Glycosyltransferase (Os01g0734800), Oryza sativa

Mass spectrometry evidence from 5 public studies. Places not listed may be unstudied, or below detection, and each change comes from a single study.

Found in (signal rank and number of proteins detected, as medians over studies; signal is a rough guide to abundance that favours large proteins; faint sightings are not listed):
* leaf: no. 1900 of 7500 (3 studies, 1400 to 2000)
* seedling: no. 1900 of 4200 (1 study)
* shoot: no. 2800 of 4300 (1 study)
* shoot (Oryza sativa with Rhizoctonia solani): no. 2900 of 4300 (1 study)